Holocytochrome c-type synthase (HCCS) in Homo sapiens (entries 1 to 238 of 714)

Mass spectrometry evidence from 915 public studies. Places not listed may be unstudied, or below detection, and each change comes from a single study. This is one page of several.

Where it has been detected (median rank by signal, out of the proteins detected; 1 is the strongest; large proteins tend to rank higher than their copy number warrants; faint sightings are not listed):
• NCI-H929 cells; #800 of 8500 (1 study)
• valve interstitial cells; #800 of 7600 (1 study)
• naive pluripotent stem cells; #660 of 4300 (1 study)
• glioma stem cells; #860 of 7000 (3 studies, 760 to 5500)
• iPSC-derived midbrain progenitor cells; #840 of 6700 (1 study)
• SCC-25 cells; #600 of 3300 (1 study)
• soleus muscle; #740 of 4700 (2 studies, 270 to 1200)
• glioblastoma primary cells; #610 of 3200 (1 study)
• OV231 cells; #940 of 7200 (1 study)
• PEO1 cells; #910 of 6300 (1 study)
• RC-K8 cells; #1100 of 7800 (1 study)
• Huh7 cells; #1100 of 7300 (10 studies, middle half 780 to 1600)
• NCI-H1975 cells; #1200 of 7900 (1 study)
• limbal epithelial stem cells; #860 of 4100 (1 study)
• BLM cells; #1200 of 7700 (1 study)
• SF188 cells; #720 of 2800 (1 study)
• 293T cells (Homo sapiens with Severe acute respiratory syndrome coronavirus 2); #1200 of 7600 (1 study)
• SNU-423 cells; #1100 of 6600 (1 study)
• bladder cancer cell lines; #1000 of 4900 (1 study)
• BT-20 cells; #1300 of 8100 (1 study)
• proximal tubular epithelial cells; #1200 of 6400 (1 study)
• trophectoderm-like cells; #1400 of 8600 (1 study)
• LS1034 cells; #1400 of 7900 (1 study)
• N/TERT-1 keratinocytes; #1300 of 6900 (1 study)
• 1BR3-hTERT cells; #1300 of 7400 (1 study)
• Huh7 cells (Homo sapiens with Severe acute respiratory syndrome coronavirus 2); #1200 of 5900 (2 studies, 990 to 1400)
• HK-2 cells (Homo sapiens with Severe acute respiratory syndrome coronavirus 2); #1000 of 4300 (1 study)
• BE(2)-C cells; #1400 of 7400 (1 study)
• transplanted colon organoids; #1100 of 4700 (1 study)
• 1321N1 cells; #1700 of 11000 (1 study)
• HMC3 cells; #1400 of 8100 (2 studies, 1300 to 1500)
• glioblastoma stem cells; #880 of 2900 (2 studies, 650 to 1100)
• gastric cancer cell lines; #1400 of 7500 (1 study)
• osteosarcoma cells; #1400 of 7100 (1 study)
• SNU-C5 cells (Homo sapiens with Escherichia coli); #1600 of 9100 (1 study)
• MIA PaCa-2 cells; #1300 of 5600 (10 studies, middle half 990 to 1800)
• MelJuSo cells; #1200 of 5000 (2 studies)
• colon organoids; #1500 of 7500 (1 study)
• 293T cells; #1300 of 5400 (2 studies, 1100 to 1400)
• Hs 578T cells; #1300 of 5800 (1 study)
• SK-MEL-147 cells; #1600 of 8000 (1 study)
• SW1990 cells; #1500 of 7000 (1 study)
• colon goblet cells; #1500 of 6800 (1 study)
• SNU-C5 cells; #1600 of 8000 (1 study)
• GAMG cells; #1500 of 7000 (2 studies, 1500 to 1600)
• RH36 cells; #1200 of 4300 (1 study)
• Expi293F cells; #1100 of 3400 (1 study)
• Flp-In T-REx 293 cells; #1700 of 8300 (1 study)
• iPSC-derived macrophages; #1400 of 5300 (3 studies, 1300 to 2500)
• HSC-6 cells; #1100 of 3200 (1 study)
• OCI-AML2 cells; #1300 of 4400 (2 studies, 800 to 1700)
• iPSC-derived cardiomyocytes; #1500 of 6100 (6 studies, 900 to 2100)
• PC-3 cells; #1500 of 6400 (9 studies, middle half 1500 to 1800)
• OMM2.3 cells; #1100 of 3300 (1 study)
• placenta barrier model; #1600 of 7000 (1 study)
• H1299 cells; #1700 of 7300 (3 studies, 1200 to 1800)
• NCH82 cells; #980 of 2600 (1 study)
• induced hepatocytes; #1500 of 5900 (1 study)
• pancreatic cancer cells; #1500 of 6300 (3 studies, 700 to 1600)
• Huh7 cells (Homo sapiens with MERS coronavirus); #1600 of 6900 (1 study)
• CHME3 cells; #1200 of 3800 (1 study)
• GSC456 glioblastoma stem cells; #1700 of 7000 (1 study)
• prostate cancer cells; #1800 of 8400 (2 studies, 1400 to 2200)
• ABC-1 cells; #1100 of 3300 (1 study)
• LS180 cells; #2100 of 11000 (1 study)
• amniotic fluid cells; #1000 of 2700 (1 study)
• A375R cells; #1500 of 5600 (1 study)
• SW480 cells; #1700 of 6900 (7 studies, 810 to 1900)
• U-87 MG cells; #1800 of 7900 (2 studies, 1700 to 1900)
• cancer cell lines; #1700 of 6900 (2 studies, 1200 to 2200)
• cultured cancer cells; #1900 of 8300 (1 study)
• SK-MEL-2 cells; #1700 of 6600 (1 study)
• Calu-3 cells; #1800 of 7400 (2 studies, 1100 to 2500)
• NT2-D1 cells; #1400 of 4800 (1 study)
• AC16 cells; #1700 of 6500 (2 studies, 1500 to 1900)
• Merkel cell carcinoma xenograft tumor (Homo sapiens with Mus musculus); #2200 of 11000 (1 study)
• LM3 cells; #1500 of 5300 (1 study)
• mesenchymal stem cells; #1700 of 6300 (3 studies, 1300 to 4900)
• SCC61 cells; #1200 of 3300 (1 study)
• NCI-H2030 cells; #1600 of 5600 (2 studies, 1500 to 1700)
• SW620 cells; #1700 of 6700 (4 studies, 1400 to 2500)
• CuFi-5 cells; #1300 of 3700 (1 study)
• H460 cells; #1500 of 4800 (2 studies, 1300 to 1700)
• bile duct; #1500 of 4600 (1 study)
• head and neck squamous cell carcinoma tumor; #2100 of 9200 (1 study)
• Huh7 cells (Homo sapiens with SARS coronavirus); #1800 of 6500 (1 study)
• cervical squamous cell carcinoma cells; #1700 of 6300 (1 study)
• HAP1 cells; #1900 of 7000 (12 studies, middle half 1500 to 2600)
• SiHa cells (Homo sapiens with Human papillomavirus type 16); #1400 of 3900 (1 study)
• SK-N-SH cells (Homo sapiens with Severe acute respiratory syndrome coronavirus 2); #1500 of 4600 (1 study)
• cardiac microtissue; #1300 of 3300 (1 study)
• RPMI-8226 cells; #1800 of 6200 (2 studies, 1500 to 2000)
• SIG-M5 cells; #1700 of 5800 (1 study)
• mammary xenograft tumor (Homo sapiens with Mus musculus); #2000 of 8100 (1 study)
• intestinal organoid monolayers (Homo sapiens with microbial community); #1800 of 6300 (1 study)
• HT-1080 cells; #1800 of 6600 (4 studies, 1500 to 2300)
• endothelial colony forming cells; #2100 of 8300 (1 study)
• A375 cells; #1700 of 5900 (14 studies, middle half 1500 to 2300)
• pluripotent stem cells; #1700 of 5600 (1 study)
• foreskin fibroblasts; #1900 of 7200 (1 study)
• LS174T cells; #1600 of 4700 (2 studies, 1200 to 2000)
• urothelial tumor cells; #1400 of 3700 (1 study)
• telencephalic organoids; #1800 of 5900 (1 study)
• KM12 cells; #1700 of 5500 (2 studies, 1500 to 2000)
• KM12L4a cells; #1700 of 5600 (1 study)
• Hep3B2.1-7 cells; #1900 of 6600 (1 study)
• iPSC-derived microglia; #1900 of 6500 (3 studies, 1100 to 3200)
• type 2 skeletal muscle fibers; #1000 of 1900 (1 study)
• microglia; #2000 of 7200 (1 study)
• WM239A cells; #2000 of 7200 (1 study)
• pancreatic stellate cells; #1500 of 4200 (1 study)
• heart left ventricle; #1900 of 6800 (2 studies, 1700 to 2200)
• MCF7 and T47D cells; #2000 of 7400 (1 study)
• kidney tubular epithelial cells; #2300 of 9200 (1 study)
• embryonic stem cells; #2000 of 7200 (5 studies, 1700 to 3100)
• U251 cells; #1700 of 5400 (3 studies, 1600 to 1900)
• OV81.2 cells; #2000 of 7200 (1 study)
• HEK293T cells; #1800 of 5600 (40 studies, middle half 1200 to 2700)
• bone marrow mesenchymal stem cells; #2000 of 7100 (1 study)
• HSMM-C3 cells; #1500 of 4100 (1 study)
• imBMEP-A cells; #1400 of 3500 (1 study)
• JHOC-5 cells; #2000 of 6900 (2 studies, 1600 to 2300)
• A431 cells; #1900 of 6200 (4 studies, 1600 to 3200)
• BT-549 cells; #2000 of 7000 (3 studies, 1800 to 3300)
• A549-ACE2 cells (Homo sapiens with Severe acute respiratory syndrome-related coronavirus); #1800 of 5700 (1 study)
• AC16 cells (Homo sapiens with Severe acute respiratory syndrome coronavirus 2); #1600 of 4400 (1 study)
• jejunal enterocytes; #1900 of 6200 (1 study)
• K562 cells; #1900 of 6000 (22 studies, middle half 1500 to 2000)
• NCI-H23 cells; #1900 of 6100 (2 studies, 1600 to 2200)
• glioblastoma cells; #1800 of 5400 (4 studies, 1100 to 2000)
• SK-BR-3 cells; #1600 of 4500 (2 studies, 1100 to 2100)
• colorectal cancer organoids; #1900 of 6300 (2 studies, 1100 to 2700)
• MEG-01 cells; #2100 of 7300 (2 studies, 1400 to 2700)
• iPSC-derived cardioids; #1600 of 4600 (1 study)
• RCC4 cells; #1900 of 6300 (1 study)
• H1944 cells; #1300 of 2700 (1 study)
• pancreatic duct-like organoids; #1800 of 5200 (2 studies, 1700 to 1800)
• HL-60 cells; #1800 of 5700 (3 studies, 1500 to 2400)
• KM12C cells; #2000 of 6800 (1 study)
• A549-ACE2 cells; #1800 of 5700 (3 studies, 1600 to 2100)
• A549 cells (Homo sapiens with Severe acute respiratory syndrome coronavirus 2); #1600 of 4500 (3 studies, 1500 to 2000)
• left ventricle; #1700 of 5000 (5 studies, 1100 to 2200)
• bone marrow plasma cells; #1500 of 3900 (1 study)
• SW480 and SW620 cells; #1500 of 3700 (1 study)
• BT12 cells; #1200 of 2400 (1 study)
• double-positive cells; #1900 of 5800 (1 study)
• neurons; #1900 of 5800 (1 study)
• KMS-34 cells; #1700 of 4700 (1 study)
• SK-N-BE(2)-C cells; #1700 of 4700 (1 study)
• SQ20B cells; #1400 of 3200 (1 study)
• U1 cells (Homo sapiens with Human immunodeficiency virus 1); #2000 of 6400 (1 study)
• DKFZ-BT66 cells; #1900 of 5700 (1 study)
• HCT-15 cells; #1900 of 5900 (2 studies, 1100 to 2700)
• giant cell tumor of bone cells; #2100 of 7000 (1 study)
• urothelial tumoroids; #1600 of 3800 (1 study)
• blastocyst; #1900 of 5800 (1 study)
• K029A cells; #2000 of 6600 (1 study)
• NCI-H1568 cells; #2100 of 7200 (1 study)
• KM12SM cells; #2100 of 6700 (1 study)
• NB4 cells; #1800 of 4900 (2 studies, 1500 to 2000)
• HPAF-II cells; #1800 of 4900 (1 study)
• neural stem cells; #2300 of 8400 (2 studies, 2200 to 2400)
• jejunal enteroids; #2100 of 6700 (1 study)
• A549-ACE2 cells (Homo sapiens with Severe acute respiratory syndrome coronavirus 2); #1900 of 5700 (3 studies, 1700 to 2600)
• induced pluripotent stem cells; #2200 of 7700 (14 studies, middle half 1800 to 3200)
• TEX cells; #2100 of 6800 (1 study)
• KYSE-270 cells; #2300 of 8300 (1 study)
• germinal vesicle oocytes; #2000 of 6000 (1 study)
• A549-hACE2 cells; #2100 of 6700 (1 study)
• Panc-1 cells; #2000 of 6200 (6 studies, 580 to 2700)
• left atrium; #1900 of 5300 (1 study)
• osteoblasts; #2200 of 7100 (1 study)
• acute myeloid leukemia cells; #1700 of 4300 (1 study)
• LX-2 cells; #2200 of 7300 (2 studies, 1500 to 3000)
• MFM223 and MDA-MB-231 cells; #2200 of 6900 (1 study)
• vertebra bone marrow; #1900 of 5400 (1 study)
• interventricular septum; #1900 of 5400 (1 study)
• PC-3 and PC-3M cells; #1300 of 2600 (1 study)
• Mono-Mac-6 cells; #2000 of 6000 (1 study)
• type 1 skeletal muscle fibers; #1100 of 1900 (1 study)
• bone marrow reticulocytes; #1100 of 1700 (1 study)
• A549 cells; #2100 of 6500 (24 studies, middle half 1700 to 2400)
• ML-2 cells; #2000 of 5800 (1 study)
• HEK293 cells; #2200 of 6800 (37 studies, middle half 1700 to 2700)
• MV4-11 cells; #2000 of 6000 (5 studies, 1900 to 3000)
• 2102Ep cells; #1500 of 3200 (1 study)
• hippocampal graft (Homo sapiens with Mus musculus); #2300 of 7600 (1 study)
• astrocytes; #1700 of 4000 (3 studies, 1600 to 2800)
• left ventricle myocardium; #1400 of 2700 (2 studies, 1200 to 1600)
• right atrium; #1900 of 5200 (2 studies, 1900 to 2000)
• CD4+ T cells; #2300 of 7700 (2 studies, 1300 to 3400)
• HEL92.1.7 cells; #2000 of 5800 (1 study)
• OCI-AML5 cells; #2000 of 5900 (1 study)
• stem cell-derived islets; #1800 of 4700 (1 study)
• Jurkat cells; #2200 of 6500 (13 studies, middle half 2100 to 3100)
• SD-1 cells; #2000 of 5700 (1 study)
• A549-hACE2 cells (Homo sapiens with Severe acute respiratory syndrome coronavirus 2); #2200 of 6700 (1 study)
• DAOY cells; #2100 of 5900 (2 studies, 1500 to 2600)
• SK-MEL-28 cells; #2800 of 11000 (1 study)
• OVCAR-3 cells; #2500 of 8700 (2 studies, 1100 to 3900)
• LP-1 cells; #2400 of 8100 (1 study)
• iPSC-derived cardiac cells; #2200 of 6800 (1 study)
• MDA-MB-231 cells; #1900 of 4700 (30 studies, middle half 1600 to 2200)
• MCF-7 cells; #2200 of 6400 (20 studies, middle half 1900 to 3100)
• IMR-90 cells; #2300 of 7500 (1 study)
• heart; #1800 of 4300 (2 studies, 1500 to 2000)
• PL-21 cells; #2100 of 5700 (1 study)
• skin organoid epidermis; #2300 of 7100 (1 study)
• UT-7 cells; #2100 of 5900 (1 study)
• organotypic epidermis; #2200 of 6700 (1 study)
• bone marrow mesenchymal stromal cells; #1900 of 4800 (2 studies, 1700 to 2100)
• intrahepatic cholangiocarcinoma cell lines; #1400 of 2700 (1 study)
• KG-1 cells; #2100 of 6000 (1 study)
• dermal lymphatic endothelial cells; #1900 of 4600 (1 study)
• SNU-387 cells; #2200 of 6300 (2 studies, 2100 to 2200)
• A549 cells (Homo sapiens with Simian adenovirus Y25 with Severe acute respiratory syndrome coronavirus 2); #2200 of 6400 (1 study)
• trophoblast stem cells; #2000 of 5200 (2 studies, 1700 to 2300)
• cultured adipocytes; #2100 of 6000 (1 study)
• UM-UC-3 cells; #2000 of 5200 (1 study)
• RD cells; #2400 of 7700 (2 studies, 1100 to 3800)
• intestinal epithelial cell monolayers; #2000 of 5500 (1 study)
• A673 cells; #2100 of 5900 (2 studies, 1800 to 2500)
• DLD-1 cells; #1900 of 4600 (7 studies, 1400 to 2900)
• QH cells; #1700 of 3500 (1 study)
• lymphoblastoid cells; #1700 of 3600 (2 studies, 1600 to 1700)
• epidermis of skin equivalent; #1700 of 3700 (1 study)
• PSN1 cells; #2600 of 8900 (1 study)
• HCT116 cells; #2100 of 5700 (28 studies, middle half 1900 to 2600)
• MM6 cells; #2200 of 5900 (1 study)
• LNCaP cells; #2200 of 6000 (7 studies, 1400 to 3600)
• UMRC-2 cells; #1400 of 2400 (1 study)
• Calu-3 cells (Homo sapiens with Severe acute respiratory syndrome coronavirus 2); #2400 of 7400 (3 studies, 1700 to 3000)
• low-grade serous ovarian carcinoma cell lines; #2100 of 5500 (1 study)
• SH-SY5Y cells; #2400 of 7500 (13 studies, middle half 2000 to 3300)
• NT2 cells; #2200 of 6100 (2 studies, 1300 to 3100)
• PLB-985 cells; #2200 of 5900 (1 study)
• A431/CCKBR cells; #1700 of 3500 (1 study)
• RKO cells; #2200 of 5900 (7 studies, 1600 to 3500)